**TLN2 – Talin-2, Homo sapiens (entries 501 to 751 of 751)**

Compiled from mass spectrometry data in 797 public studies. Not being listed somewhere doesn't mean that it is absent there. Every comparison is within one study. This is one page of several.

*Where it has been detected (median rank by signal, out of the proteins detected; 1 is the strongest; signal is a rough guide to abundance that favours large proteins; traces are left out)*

- double-positive cells [#4000 of 5800 (1 study)]
- cholangiocytes [#4500 of 7500 (1 study)]
- KM12C cells [#4300 of 6800 (1 study)]
- IMR-90 cells [#4600 of 7500 (1 study)]
- HT-29 cells [#4900 of 8300 (2 studies, 3400 to 6300)]
- intestinal organoid monolayers (Homo sapiens with microbial community) [#4400 of 6300 (1 study)]
- mammary xenograft tumor (Homo sapiens with Mus musculus) [#5000 of 8100 (1 study)]
- iPSC-derived endothelial cells [#4600 of 6700 (1 study)]
- cultured breast cell line [#4800 of 6900 (1 study)]
- MD55A3 cells [#5200 of 7700 (1 study)]
- JJN-3 cells [#5700 of 8400 (1 study)]

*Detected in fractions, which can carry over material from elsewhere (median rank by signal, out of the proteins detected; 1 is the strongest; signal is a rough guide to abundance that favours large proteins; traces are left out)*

- cerebral cortex, synaptoneurosomes [#66 of 5400 (1 study)]
- brain, sarkosyl-insoluble fraction [#62 of 2500 (1 study)]
- angular gyrus, sarkosyl-insoluble fraction [#120 of 7500 (1 study)]
- adipocytes, mitochondria [#87 of 2000 (1 study)]
- fibroblasts, organelles (Homo sapiens with Murine respirovirus) [#250 of 6700 (1 study)]
- fibroblasts, nucleus (Homo sapiens with Murine respirovirus) [#260 of 6600 (1 study)]
- fibroblasts, nucleus [#270 of 6600 (1 study)]
- angular gyrus, Sarkosyl-soluble fraction [#210 of 4000 (1 study)]
- iPSC-derived astrocytes, extracellular vesicles [#200 of 3600 (1 study)]
- breast adipose tissue, extracellular vesicles [#160 of 2300 (1 study)]
- fibroblasts, organelles [#280 of 6700 (1 study)]
- fibroblasts, cytosol [#280 of 6100 (1 study)]
- cerebral cortex, insoluble fraction [#130 of 1200 (1 study)]
- spinal cord, synaptoneurosomes [#280 of 5500 (1 study)]
- fibroblasts, cytosol (Homo sapiens with Murine respirovirus) [#300 of 5900 (1 study)]
- aorta, heparin cation exchange peak [#180 of 1900 (1 study)]
- iPSC-derived astrocytes, extracellular vesicles (Homo sapiens with JC polyomavirus) [#260 of 3600 (1 study)]
- SH-SY5Y cells, mitochondria [#290 of 3000 (1 study)]
- cerebral cortex, microvessels [#420 of 6100 (1 study)]
- T47D cells, mitochondria [#250 of 2100 (1 study)]
- HBEC34-KT cells, culture medium [#410 of 5000 (1 study)]
- hippocampus, RIPA buffer extract [#460 of 4200 (1 study)]
- aorta, anion exchange late peak [#250 of 1200 (1 study)]
- aorta, whole extract [#370 of 2000 (1 study)]
- stem cells from human exfoliated deciduous teeth, culture medium [#390 of 2100 (1 study)]
- middle frontal gyrus, membranes [#370 of 1700 (1 study)]
- blood plasma, extracellular vesicles [#460 of 2700 (2 studies, 160 to 770)]
- aorta, anion exchange early peak [#310 of 1200 (1 study)]
- adipocytes, culture medium [#360 of 1600 (1 study)]
- HFFF-TERT fibroblasts, cell surface [#390 of 1900 (2 studies, 340 to 430)]
- hippocampus, lysis buffer extract [#630 of 4300 (1 study)]
- white matter, extracellular vesicles [#580 of 3500 (1 study)]
- HEK293T cells, microsomes [#780 of 6400 (1 study)]
- iPSC-derived cortical neurons, insoluble fraction [#620 of 3200 (1 study)]
- bone marrow mesenchymal stromal cells, culture medium [#500 of 1900 (1 study)]
- HF-TERT fibroblasts, cell surface (Homo sapiens with human cytomegalovirus) [#470 of 1700 (1 study)]
- iPSC-derived motor neurons, synaptosomes [#690 of 3300 (1 study)]
- MOLM-14 cells, extracellular vesicles [#660 of 2800 (1 study)]
- Jurkat cells, extracellular vesicles [#830 of 4100 (2 studies, 640 to 1000)]
- foreskin fibroblasts, nucleus [#870 of 4500 (1 study)]
- retina, RIPA buffer extract [#990 of 4600 (1 study)]
- neuroblastoma xenograft, plasma membrane [#1000 of 4400 (1 study)]
- RPE1 cells, chromatin [#1000 of 4600 (1 study)]
- K562 cells, lysosomal insoluble fraction [#910 of 3600 (1 study)]
- PC-3 cells, membranes [#1200 of 4600 (1 study)]
- foreskin fibroblasts, cytoplasm [#1400 of 5900 (1 study)]
- brain white matter, myelin [#1300 of 4600 (1 study)]
- engineered vascular tissue, soluble extract [#1900 of 8100 (1 study)]
- glioblastoma cells, mitochondria-associated membranes [#1800 of 7500 (1 study)]
- naive pluripotent stem cells, chromatin [#1600 of 5600 (1 study)]
- engineered vascular tissue, ECM-enriched extract (guanidine) [#2000 of 7800 (1 study)]

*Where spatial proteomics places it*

- plasma membrane [MRC-5 cells, HFFF2 cells, fibroblasts, U2OS cells, HEK293 cells, A549 cells]
- actin cytoskeleton [U2OS cells]

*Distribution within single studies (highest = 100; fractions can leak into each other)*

- thyroid cancer cells 100, kidney cancer cell lines 80, biliary tract cancer cell lines 61, central nervous system cancer cell lines 58, down to upper aerodigestive tract cancer cell lines 22
- HCC1569 cells 100, BT-549 cells 39, HCC1187 cells 39, HCC70 cells 24, down to SK-BR-3 cells 17
- CAL-51 cells 100, HCC1143 cells 69, MDA-MB-157 cells 64, BT-20 cells 41, down to SUM149PT cells 24
- MDA-MB-453 cells 100, HCC2157 cells 87, BT-549 cells 46, MDA-MB-231 cells 42, down to HCC1937 cells 29
- hepatic stellate cells 100, hepatocytes 19, liver sinusoidal endothelial cells 5
- foreskin fibroblasts 100, embryoid bodies 71, induced pluripotent stem cells 44
- induced pluripotent stem cells 100, RKO cells 51, HT-29 cells 31
- embryoid bodies 100, foreskin fibroblasts 82, embryonic stem cells 57
- HL-60 cells 100, U-937 cells 89, MM1 cells 88, MV4-11 cells 83, down to RS4;11 cells 16
- 697 cells 100, Jurkat cells 60, TANOUE cells 55, NALM-16 cells 55, down to MHH-CALL-2 cells 22
- COR-L24 cells 100, KYSE-270 cells 56, TT cells 5
- foreskin fibroblasts 100, 2102Ep cells 27
- SK-N-AS cells 100, CAL-33 cells 69, Jurkat cells 65, HEK293T cells 39
- adipocytes 100, white adipose tissue 72, stromal vascular fraction 16
- RPE1 cells 100, U2OS cells 83, HEK293T cells 34, HCT116 cells 29
- HuH-6 cells 100, SNU-182 cells 94, HepG2 cells 71, Hep3B cells 70, down to HuH-1 cells 10
- LPS141 cells 100, SK-MEL-147 cells 61, NCI-H1975 cells 60, SK-MEL-2 cells 46, down to BLM cells 24
- Panc 10.05 cells 100, AsPC-1 cells 61, PANC-1 cells 34, SW1990 cells 30, down to HPAC cells 3
- HepG2 cells 100, GAMG cells 61, U2OS cells 45, Jurkat cells 29, down to RKO cells 5
- Huh-6 cells 100, SNU-182 cells 95, HepG2 cells 71, Hep3B cells 70, down to HuH-1 cells 11
- GIN31 cells 100, GIN8 cells 48
- GIN31 cells membranes 100, GIN8 cells membranes 87, GIN28 cells membranes 44, astrocytes membranes 39
- IGROV1 cells 100, ES-2 cells 73, KURAMOCHI cells 36, SK-OV-3 cells 25, down to CaOV3 cells 9
- bone marrow reticulocytes 100, reticulocytes 73, red blood cells 8
- T47D cells mitochondria 100, MDA-MB-231 cells mitochondria 17, MCF-12F cells mitochondria 15
- fractions of HEK293T cells: microsomes 100, whole 77, REEP5-positive ER membrane vesicles 43
- fractions of HEK293T cells: whole 100, microsomes 100, SEC61b-positive ER membrane vesicles 28
- fractions of aorta: anion exchange late peak 100, anion exchange early peak 85, whole extract 37
- fractions of aorta: heparin cation exchange peak 100, anion exchange late peak 29, whole extract 23

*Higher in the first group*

- interferon alpha (500 U/mL, 16 h) vs untreated, in eGFP-expressing cells, in human A549 cells with doxycycline-induced expression of a V5-tagged protein: quantified only in eGFP IFN (n=3)
- osteogenic induction for 14 days vs growth medium (day 0), mock control cells, in human ASC/TERT1 adipose-derived mesenchymal stem cells carrying an empty vector: 2.3× (n=3)
- osteogenic induction for 14 days vs growth medium (day 0), control shRNA cells, in human ASC/TERT1 adipose-derived mesenchymal stem cells carrying a control shRNA vector: 2.2× (n=3)
- adipogenic differentiation (14 days) vs undifferentiated, in human bone marrow-derived mesenchymal stromal cells expanded in culture: 2.5× (n=5)
- day 70 vs day 0 of differentiation, in human cerebral organoids derived from stem cells: 1.4× (n=4)
- day 120 vs day 0 of differentiation, in human cerebral organoids derived from stem cells: 1.6× (n=4)
- cortical organoids (IDMA medium) vs undifferentiated iPSCs, in 10-week cortical organoids differentiated from human induced pluripotent stem cells vs human induced pluripotent stem cells (UCLiOO017-A-1 line): 2.4× (n=3)
- cortical organoids (BrainPhys medium) vs undifferentiated iPSCs, in 10-week cortical organoids differentiated from human induced pluripotent stem cells vs human induced pluripotent stem cells (UCLiOO017-A-1 line): 1.8× (n=3)
- rosiglitazone vs solvent control, in adipocytes differentiated in culture from stromal vascular fraction cells of human subcutaneous adipose tissue: 2.3× (n=7)
- embryoid bodies vs iPSCs, in embryoid bodies differentiated from human hi12 iPSCs vs human hi12 induced pluripotent stem cells: 1.6× (n=3)
- embryoid body differentiation vs undifferentiated stem cells, in embryoid bodies differentiated from human H9 embryonic stem cells vs human H9 embryonic stem cells: 1.3× (n=3)
- embryoid body differentiation vs undifferentiated stem cells, in embryoid bodies differentiated from human HS980 embryonic stem cells vs human HS980 embryonic stem cells: 1.7× (n=3)
- 5 µM FRB44 vs untreated, in patient-derived GNS166 glioma stem cells cultured as adherent neural stem cell cultures: 1.7× (n=4)
- 5 µM FRB56 vs untreated, in patient-derived GNS166 glioma stem cells cultured as adherent neural stem cell cultures: 1.6× (n=4)
- gefitinib-resistant HCC827/GR vs parental HCC827, in human HCC827 lung adenocarcinoma cells: quantified only in GR resistant (n=3)
- day 12 of hepatogenic differentiation vs day 0 undifferentiated, in human induced pluripotent stem cells undergoing hepatogenic differentiation: 2.9× (n=4)
- day 12 of HC3X differentiation vs day 0 undifferentiated, in human induced pluripotent stem cells undergoing hepatogenic differentiation: 3× (n=4)
- day 20 of HC3X differentiation vs day 0 undifferentiated, in human induced pluripotent stem cells undergoing hepatogenic differentiation: 2.5× (n=4)
- HNF4A DNA-binding domain deletion vs wild type, at day 9, in hepatic progenitor cells (day 9 of differentiation) derived from human embryonic stem cells: 1.6× (n=4)
- induced hepatocytes vs iPSCs, both control, in induced hepatocytes differentiated from human iPSCs in culture vs human induced pluripotent stem cells: 4× (n=5)
- Ngn2-induced neurons (18 days) vs hiPSCs, in human hiPSC-derived Ngn2-induced neurons vs human hiPSCs: 3.1× (n=2)
- day 4 vs day 0 of neuronal differentiation, in H9 human embryonic stem cells differentiating into induced neurons by NGN2 induction: 1.3× (n=2)
- day 6 vs day 0 of neuronal differentiation, in H9 human embryonic stem cells differentiating into induced neurons by NGN2 induction: 1.4× (n=2)
- day 8 vs day 0 of neuronal differentiation, in H9 human embryonic stem cells differentiating into induced neurons by NGN2 induction: 1.3× (n=2)
- 9 days of differentiation vs undifferentiated iPSCs, in human iPSC-derived NGN2-induced glial-free excitatory neurons (igNeurons) differentiated from iPSCs: 2.6× (n=3)
- day 15 vs day 9 of differentiation, in human iPSC-derived NGN2-induced glial-free excitatory neurons (igNeurons) differentiated from iPSCs: 1.6× (n=3)
- day 40 neurons vs undifferentiated iPSCs, in human iPSC-derived NGN2-induced glial-free excitatory neurons (igNeurons) differentiated from iPSCs: 5.7× (n=3)
- day 14 of neuronal induction vs undifferentiated iPSCs, in human iPSC-derived cells carrying doxycycline-inducible NGN2, cultured feeder-free: 2× (n=3)
- passage 0 vs day 17 of differentiation, in human induced pluripotent stem cells differentiated into keratinocytes in culture: 2× (n=5)
- day 10 of neuronal differentiation vs undifferentiated iPSCs, in human KOLF2.1J iPSCs differentiated into neurons in culture: 2.2× (n=5)
- day 14 of neuronal differentiation vs undifferentiated iPSCs, in human KOLF2.1J iPSCs differentiated into neurons in culture: 2.8× (n=5)
- day 21 of neuronal differentiation vs undifferentiated iPSCs, in human KOLF2.1J iPSCs differentiated into neurons in culture: 3.3× (n=5)
- day 28 of neuronal differentiation vs undifferentiated iPSCs, in human KOLF2.1J iPSCs differentiated into neurons in culture: 3.5× (n=5)
- day 4 of differentiation vs day 0 iPSCs, in human Ff-I01 iPSCs differentiated into hepatocyte-like cells in 2D culture: 1.4× (n=2)
- day 7 of differentiation vs day 0 iPSCs, in human Ff-I01 iPSCs differentiated into hepatocyte-like cells in 2D culture: 1.4× (n=3)
- day 9 of differentiation vs day 0 iPSCs, in human Ff-I01 iPSCs differentiated into hepatocyte-like cells in 2D culture: 1.9× (n=3)
- day 11 of differentiation vs day 0 iPSCs, in human Ff-I01 iPSCs differentiated into hepatocyte-like cells in 2D culture: 3.1× (n=3); this study has 3 more such comparisons
- differentiation day 1 (24 h) vs proliferating myoblasts (day -1), in immortalized human KM155C25 skeletal muscle satellite cells: 1.4× (n=3)
- differentiation day 2 (48 h) vs proliferating myoblasts (day -1), in immortalized human KM155C25 skeletal muscle satellite cells: 1.4× (n=3)
- differentiation day 3 (72 h) vs proliferating myoblasts (day -1), in immortalized human KM155C25 skeletal muscle satellite cells: 1.5× (n=3)
- differentiation day 4 (96 h) vs proliferating myoblasts (day -1), in immortalized human KM155C25 skeletal muscle satellite cells: 1.6× (n=3)
- severe alcohol-related hepatitis vs healthy liver, in RIPA-soluble protein fraction of human liver tissue: 2.5× (n=11)
- alcohol-related cirrhosis vs healthy liver, in RIPA-soluble protein fraction of human liver tissue: 2.3× (n=11)
- STARD7 shRNA knockdown vs control shRNA, in human MCF7 breast cancer cells: 1.6× (n=3)
- long-term estrogen-deprived (LTED) cells in their own estrogen-free medium vs parental cells in normal medium, in human MCF7 breast cancer cells: 1.8× (n=3)
- long-term estrogen deprivation vs parental regular medium, in human MCF7 breast cancer cells: 1.5× (n=3)
- palbociclib (7 days) vs DMSO, in serum-containing medium, in human MDA-MB-231 breast cancer cells: 1.4× (n=2)
- palbociclib (7 days) vs DMSO, serum-free medium for the last 24 h, in human MDA-MB-231 breast cancer cells: 1.5× (n=3)
- day 2 vs day 0 of adipogenic induction, no inhibitor, in human mesenchymal stem cells during induced adipogenic differentiation: 1.7× (n=3)
- doxycycline-induced EWSR1-FLI1 knockdown vs untreated, in human MHH-ES-1 Ewing sarcoma cells with doxycycline-inducible EWSR1-FLI1 shRNA: 1.6× (n=3)
- E14 (1 µM, 18 h) vs DMSO, in human MM.1S multiple myeloma cells: 1.8× (n=4)
- day 21 neural stem cells vs day 0 iPSCs, in 3D neural stem cell spheroids derived from human SBAD2 iPSCs by neural induction vs human SBAD2 induced pluripotent stem cells: 1.6× (n=5)
- EZH2 inhibitor vs DMSO, in human OCI-Ly7 diffuse large B cell lymphoma cells: 1.5× (n=4)
- pancreatic ductal adenocarcinoma vs normal, in formalin-fixed paraffin-embedded pancreas tissue from people: 2.5× (n=9)
- PC3 prostate cancer cells vs benign RWPE-1 cells, both in MEM, in human PC3 prostate cancer cells vs human RWPE-1 benign prostate epithelial cells: 1.7× (n=3)
- STAU1 knockdown vs control, in human RD embryonal rhabdomyosarcoma cells: 4.7× (n=3)
- doxycycline-induced EWSR1-FLI1 knockdown vs untreated, in human RD-ES Ewing sarcoma cells with doxycycline-inducible EWSR1-FLI1 shRNA: 1.6× (n=3)
- day 3 vs day 0 of neuronal induction, 2D culture, in human ReNcell neural stem cells differentiated into neurons: 1.5× (n=2)
- day 8 vs day 0 of neuronal induction, 2D culture, in human ReNcell neural stem cells differentiated into neurons: 2.3× (n=2)
- day 18 vs day 0 of neuronal induction, 2D culture, in human ReNcell neural stem cells differentiated into neurons: 2.7× (n=2)
- day 3 vs day 0 of neuronal induction, 3D culture, in human ReNcell neural stem cells differentiated into neurons: 1.5× (n=2); this study has 2 more such comparisons
- MZ1-resistant vs parental, in human SUM159 breast cancer cells: 9.6× (n=4)
- PMA-differentiated M0 macrophages vs undifferentiated THP-1 monocytes, in PMA-differentiated human THP-1 macrophages vs human THP-1 cells: 1.8× (n=3)
- aging vs control, in human WI-38 fibroblast cells: 1.3×

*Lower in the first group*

- adrenocortical tumour vs normal adrenal tissue, in adrenal gland tissue from children: 2.1× (n=32)
- EBV infection (28 days) vs uninfected, in primary B cells isolated from human peripheral blood and cultured: 1.3× (n=3)
- triple-negative breast tumor vs matched adjacent non-tumor tissue, in surgically resected breast tissue from patients with triple-negative breast cancer: 2.4× (n=9)
- BT-549 triple-negative breast cancer cells vs non-tumorigenic MCF-10A cells, in human BT-549 breast cancer cells vs human MCF-10A breast epithelial cells: 1.6× (n=9)
- primary colorectal carcinoma vs normal adjacent mucosa, in colon tissue of patients with metastatic colorectal cancer: 2.1× (n=4)
- colorectal cancer tumor vs adjacent normal tissue, in colon tissue from colorectal cancer patients: 1.8× (n=45)
- colorectal adenocarcinoma vs matched benign colonic mucosa, in colorectal adenocarcinoma tissue of colorectal cancer patients vs colonic mucosa of colorectal cancer patients: 2× (n=15)
- conversion into adipocyte-like cells vs non-converted fibroblasts, in normal human dermal fibroblasts cultured in vitro: 1.5× (n=6)
- 30 days of differentiation vs undifferentiated stem cells, in human neocortex-derived neuroepithelial stem cell cultures: 3.7× (n=3)
- 60 days of differentiation vs undifferentiated stem cells, in human neocortex-derived neuroepithelial stem cell cultures: 3× (n=3)
- 90 days of differentiation vs undifferentiated stem cells, in human neocortex-derived neuroepithelial stem cell cultures: 2.5× (n=3)
- 120 days of differentiation vs undifferentiated stem cells, in human neocortex-derived neuroepithelial stem cell cultures: 1.9× (n=2)
- Barrett's esophagus vs normal esophagus, in esophageal biopsies from humans: 2.4× (n=5)
- cerebral amyloid angiopathy vs non-demented controls (Braak 0-3), in frontal cortex tissue homogenates from human donors: 1.6× (n=5)
- BRG1 knockout after 8 months vs early time point, in human HCT116 colorectal cancer cells: 1.5× (n=2)
- MLN4924 vs DMSO in cysteine-free medium, in human HEK293T cells: 6× (n=4)
- HCMV infection (72 h) vs mock, in wild-type cells, in human HFF-1 foreskin fibroblasts: 1.7× (n=4)
- iPSC 201B7 vs parental dermal fibroblasts, in human induced pluripotent stem cells 201B7 vs human dermal fibroblasts HDF1388 in culture: 3× (n=3)
- aneurysm tissue without thrombus vs control aorta, in infrarenal abdominal aorta tissue from human adults: 3.8× (n=5)
- TNFα and IL-1β stimulation (14 days) vs unstimulated, in small extracellular vesicles from the supernatant of human iPSC-derived astrocytes: 1.8× (n=5)
- day 3 vs day 0 of doxycycline-induced NGN3 differentiation, in human NGN3-inducible iPSC-derived neurons (NGN3m line) differentiated in culture: 1.8× (n=3)
- day 5 vs day 0 of doxycycline-induced NGN3 differentiation, in human NGN3-inducible iPSC-derived neurons (NGN3m line) differentiated in culture: 1.9× (n=3)
- hepatocellular carcinoma vs intrahepatic cholangiocarcinoma on normal liver, in fresh-frozen tumour tissue from patients with liver or bile duct cancers: 1.9× (n=6)
- large cell neuroendocrine carcinoma vs adenocarcinoma, in early-stage non-small cell lung cancer tumours: 1.4× (n=10)
- tamoxifen-resistant (TAMR) vs parental, both serum-starved and unstimulated, in human MCF7 breast cancer cells: 2× (n=3)
- tamoxifen-resistant (TAMR) cells with 4-hydroxytamoxifen vs parental cells in normal medium, in human MCF7 breast cancer cells: 2× (n=3)
- palbociclib (7 days) vs DMSO, in serum-free culture medium of human MDA-MB-231 breast cancer cells: 1.6× (n=3)
- MDA-MB-231 triple-negative breast cancer cells vs non-tumorigenic MCF-10A cells, in human MDA-MB-231 breast cancer cells vs human MCF-10A breast epithelial cells: 1.9× (n=9)
- formalin-fixed paraffin-embedded vs fresh frozen preservation, in WHO grade I meningioma tumour tissue from patients: 3.1× (n=8)
- 100 nM crenolanib vs DMSO control, in extracellular vesicles secreted by human MOLM-14 acute myeloid leukemia cells: 1.7× (n=3)
- 10 nM crenolanib plus 50 nM HPI-1 vs DMSO control, in extracellular vesicles secreted by human MOLM-14 acute myeloid leukemia cells: 1.7× (n=3)
- day 59 duct-like organoids vs day 13 pancreatic progenitors, in pancreatic cells differentiated in vitro from human embryonic stem cell line HUES8: 1.4× (n=3)
- erythrocytes vs circulating reticulocytes, in human erythrocytes isolated from peripheral blood vs human circulating reticulocytes isolated from peripheral blood: 9.1× (n=4)
- 100 mM ethanol for 48 h vs untreated, in human VL-17A cells (HepG2 derivative overexpressing alcohol dehydrogenase and CYP2E1): 1.6× (n=5)

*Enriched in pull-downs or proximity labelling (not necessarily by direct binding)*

- p62 pull-down vs IgG control, untreated cells, in anti-p62 immunoprecipitates from human A549 cells vs IgG control immunoprecipitates from human A549 cells: 6.4× (n=4)
- STG-p62 pull-down vs p62 knockout pull-down, in GFP-Trap pull-downs from the membranous fraction of human Hap1 cells: 2.4× (n=3)
- wild-type ZFP36L1-APEX2 pull-down vs GFP-APEX2 control, in streptavidin pull-downs of APEX2-labelled proteins from human HEK293T cells expressing APEX2 fusion constructs: 3× (n=3)
- EV RNA-tagged pull-down vs control, 5 h co-incubation, in RNA-binding protein pull-downs from human Jurkat T cells co-incubated with EVs from RBE cells: quantified only in EV RNA 5 h (n=3)
- talin1-GFP pull-down vs GFP alone, in anti-GFP pull-downs from human U2OS cells stably expressing talin1-GFP, plated on fibronectin vs anti-GFP pull-downs from human U2OS cells stably expressing GFP, plated on fibronectin: quantified only in Talin1-GFP (n=3)

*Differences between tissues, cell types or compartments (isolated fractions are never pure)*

- embryonal carcinoma cells vs foreskin fibroblasts, in Homo sapiens: 3.5× lower (n=3)
- late vs early endosomes, infected without amphotericin B, in Homo sapiens A549 cells: 2× lower (n=3)
- primary adipocytes vs stromal vascular fraction, in Homo sapiens: 6.2× higher (n=7)
- anion exchange late peak vs protein extract, in guanidine-HCl extracts of thoracic aortic aneurysm tissue from patients: 2.5× higher (n=3)
- anion exchange early peak vs protein extract, in guanidine-HCl extracts of thoracic aortic aneurysm tissue from patients: 2.2× higher (n=3)
- heparin cation exchange peak vs protein extract, in guanidine-HCl extracts of thoracic aortic aneurysm tissue from patients: 3.8× higher (n=4)
- extracellular vesicles vs neat plasma, in Homo sapiens blood plasma: 4.9× lower (n=2, technical repeats)
- cancer-associated fibroblasts vs cancer cell lines, in Homo sapiens: 7.8× higher (n=3)
- nucleus vs cytosol, resting cells, in Homo sapiens CD4+ T cells: 2× lower (n=3)
- membrane/organelle fraction vs cytosol, resting cells, in Homo sapiens CD4+ T cells: 2× lower (n=3)
- isolated cerebral vessels vs bulk cortical tissue, in cortical brain tissue of healthy adult humans: 2.4× lower (n=4)
- embryonic stem cells vs foreskin fibroblasts, in Homo sapiens: quantified only in Fibroblasts (n=3)
- FOXJ1-positive vs FOXJ1-negative epithelium, in laser-microdissected epithelial cells from human fallopian tube lesions and high-grade serous carcinoma: 1.9× lower (n=25)
- fibroblastic foci vs IPF alveoli, in laser-capture microdissected formalin-fixed lung tissue from humans: 3.4× higher (n=12)
- fibroblasts vs iPSCs, in Homo sapiens: 2.3× higher (n=3)
- foreskin fibroblasts vs H9 embryonic stem cells, in Homo sapiens: 1.4× higher (n=3)
- foreskin fibroblasts vs HS980 embryonic stem cells, in Homo sapiens: 1.4× higher (n=3)
- nuclear vs cytoplasmic fraction, mock-infected, in Homo sapiens foreskin fibroblasts: 2.2× higher (n=3)
- immortalized HCMEC/D3 cells vs primary HBMVEC, in Homo sapiens: 3.2× higher (n=3)
- hepatic stellate cells vs hepatocytes, in Homo sapiens: 5.5× higher (n=3)
- HepG2 cells vs PH5CH hepatocytes, in Homo sapiens: 3.6× higher (n=3)
- HT-29 cells vs iPSCs, in Homo sapiens: 3.2× lower (n=3)
- hiPS cells vs HEK293 cells, both carrying inducible KRAB-dCas9, in Homo sapiens: 18× higher (n=3)
- neurites vs somata, wild-type ZNF804A, in Homo sapiens iPSC-derived cortical neurons: 2× higher (n=5)
- 30,000 g pellet vs 10,000 g pellet, in extracellular vesicles from conditioned medium of human Jurkat cells: 1.8× higher (n=3)
- 100,000 g pellet vs 10,000 g pellet, in extracellular vesicles from conditioned medium of human Jurkat cells: 3.4× higher (n=3)
- CD44-negative GLAST-negative oligodendrocyte-like cells vs CD44-positive GLAST-positive astrocyte-like cells, in sorted cells of the IDH1-mutant astrocytoma-derived line LGG275 after growth factor withdrawal: 2.2× lower (n=3)
- islets vs exocrine tissue, non-pregnant, in Homo sapiens: 1.6× lower (n=6)
- stroma vs tumor epithelium, in Homo sapiens: 5.8× higher (n=15)
- RKO cells vs iPSCs, in Homo sapiens: 1.9× lower (n=3)
- fibroblast-like synoviocytes vs mesenchymal stromal cells, in Homo sapiens: 1.9× higher (n=5)
- extracellular vesicles vs whole cell lysate, in Homo sapiens trophectoderm stem cells: 1.9× higher (n=6)
- whole adipose tissue vs stromal vascular fraction, in Homo sapiens: 4.4× higher (n=7)

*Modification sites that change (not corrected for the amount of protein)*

- K1216 acetylation (Q9Y4G6): HDAC3 knockout with catalytically inactive HDAC3 vs wild type, in human HAP1 cells: 1.9× higher (n=3)
- K258 ubiquitylation (GlyGly on lysine) (Q9Y4G6): atrial fibrillation vs sinus rhythm, in left atrial appendage tissue of patients undergoing cardiac valve surgery: 1.6× lower (n=3)
- K690 ubiquitylation (GlyGly on lysine) (Q9Y4G6): atrial fibrillation vs sinus rhythm, in left atrial appendage tissue of patients undergoing cardiac valve surgery: 1.7× higher (n=3)
- S1032 phosphorylation (Q9Y4G6): 10% serum (10 min) vs untreated, in human cardiac myocytes (HCM) in culture: 8.8× lower (n=4)
- S1032 phosphorylation (Q9Y4G6): 10% serum (10 min) vs untreated, in human ML-1 cells: 1.7× lower (n=4)
- S428 phosphorylation (Q9Y4G6): kinase-dead DYRK1A(K188R)-SFB vs wild-type DYRK1A-SFB overexpression, in human RPE-1 retinal pigment epithelial cells: 1.8× higher (n=4)
- S428 phosphorylation (Q9Y4G6): 4 days vs 0 min of differentiation, in human pluripotent stem cells differentiating into cerebral organoids: 1.4× lower (n=4)
- S460 phosphorylation (Q9Y4G6): 10% serum (10 min) vs untreated, in human BT-474 cells: 5.3× higher (n=4)
- S460 phosphorylation (Q9Y4G6): 10% serum (10 min) vs untreated, in human cardiac myocytes (HCM) in culture: 2.3× higher (n=4)
- T152 phosphorylation (Q9Y4G6): hypoxia and glucose deprivation vs normoxia and glucose-replete, in human 5637 bladder cancer cells: 2.1× higher (n=3)
- T152 phosphorylation (Q9Y4G6): 2 µM rosiglitazone vs solvent control, in differentiated human SGBS adipocytes at day 12: 1.6× lower (n=4)
- T152 phosphorylation (Q9Y4G6): differentiated adipocytes (solvent) vs preadipocytes, in differentiated human SGBS adipocytes at day 12 vs human SGBS preadipocytes: quantified only in solvent (n=4)
- T1843 phosphorylation (Q9Y4G6): CT45 siRNA vs control siRNA, untreated, in human 59M ovarian cancer cells: 1.6× lower (n=4)
- T1843 phosphorylation (Q9Y4G6): CRP-XL (10 µg/ml, 5 min) vs resting, in washed blood platelets from healthy adult volunteers: 1.5× lower (n=5)
- T1843 phosphorylation (Q9Y4G6): orthochromatic stage vs polychromatophilic stage, in FACS-sorted erythroid cells from in vitro differentiation of human CD34+ hematopoietic stem and progenitor cells: 1.8× higher (n=4)
- T1843 phosphorylation (Q9Y4G6): MRTX1257 (72 h) vs DMSO, in human NCI-H358 lung cancer cells: 1.8× higher (n=4)
- T1843 phosphorylation (Q9Y4G6): cisplatin for 24 h vs untreated, V5-CT45 cells, in human OVCAR5 ovarian cancer cells: 2.3× lower (n=4)
- T1843 phosphorylation (Q9Y4G6): vvDD-IL2 vaccinia virus infection vs mock, in human PANC-1 pancreatic carcinoma cells: 1.5× lower (n=4)
- T1843 phosphorylation (Q9Y4G6): 2 µM rosiglitazone vs solvent control, in differentiated human SGBS adipocytes at day 12: 2.5× higher (n=4)
- T1843 phosphorylation (Q9Y4G6): 4 days vs 0 min of differentiation, in human pluripotent stem cells differentiating into cerebral organoids: 2× higher (n=4)
- T1843 phosphorylation (Q9Y4G6): 8 days vs 0 min of differentiation, in human pluripotent stem cells differentiating into cerebral organoids: 1.8× higher (n=4)
- T2041 phosphorylation (Q9Y4G6): advanced heart failure vs non-failing control, in left ventricle myocardium of adult humans: 1.7× higher (n=8)